TGGT1_232150 Uncharacterized protein in Toxoplasma gondii

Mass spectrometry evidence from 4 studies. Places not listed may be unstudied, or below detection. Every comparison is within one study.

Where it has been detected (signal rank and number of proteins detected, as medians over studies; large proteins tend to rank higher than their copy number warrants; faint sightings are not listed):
* tachyzoites	no. 1100 of 4800 (2 studies, 810 to 1400)
* cultured cells	no. 1500 of 2600 (1 study)

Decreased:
* Toxoplasma gondii GT1 tachyzoites purified from infected human foreskin fibroblast cultures | iron depletion (deferoxamine) vs control | 1.9-fold (n=3)
* Toxoplasma gondii tachyzoites (RH dKU80 background) complemented with TgPRO, grown in human fibroblasts and isolated | 1% oxygen vs 21% oxygen, in parasites with wild-type TgPRO | 1.3-fold (n=3)